**Danio rerio stt3a (Dolichyl-diphosphooligosaccharide--protein glycosyltransferase subunit STT3A) [Q7ZUY9]**

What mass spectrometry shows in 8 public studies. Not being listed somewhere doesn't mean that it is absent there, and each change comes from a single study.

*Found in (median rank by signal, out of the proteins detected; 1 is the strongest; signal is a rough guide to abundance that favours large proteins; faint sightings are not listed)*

* gut: #140 of 480 (1 study)
* liver: #510 of 5200 (1 study)
* PAC2 cells: #690 of 6400 (1 study)
* gastrointestinal tract: #380 of 1700 (1 study)
* larva: #660 of 3700 (2 studies, 320 to 1000)
* sperm: #1200 of 4700 (1 study)
* larval trunk: #2200 of 5700 (1 study)